**6-phosphogluconate dehydrogenase, decarboxylating (GLYMA_05G214000) in Glycine max**

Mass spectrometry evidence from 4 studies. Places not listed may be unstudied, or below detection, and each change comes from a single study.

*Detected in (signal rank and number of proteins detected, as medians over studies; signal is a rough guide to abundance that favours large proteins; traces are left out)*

alternative protein food	no. 520 of 4300 (1 study)
leaf	no. 430 of 850 (1 study)
leaf (Glycine max with Tetranychus urticae)	no. 420 of 840 (1 study)
seed	no. 960 of 3500 (1 study)
root	no. 3700 of 5500 (1 study)